Title: 6-Hydroxydaidzein

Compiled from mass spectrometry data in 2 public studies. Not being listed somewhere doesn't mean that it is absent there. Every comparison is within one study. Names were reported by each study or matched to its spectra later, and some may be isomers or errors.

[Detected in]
cecum (Mus musculus with Escherichia coli)	1 study
cecum (Mus musculus)	1 study
stomach contents (Mus musculus)	1 study
distal small intestine contents (Mus musculus)	1 study
cecal contents (Mus musculus)	1 study
colon contents (Mus musculus)	1 study

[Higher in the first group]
amoxicillin vs vehicle — luminal contents of the cecum of C57BL/6 mice — 2.6x (n=6)
amoxicillin vs vehicle — luminal contents of the distal small intestine of C57BL/6 mice — 3.3x (n=6)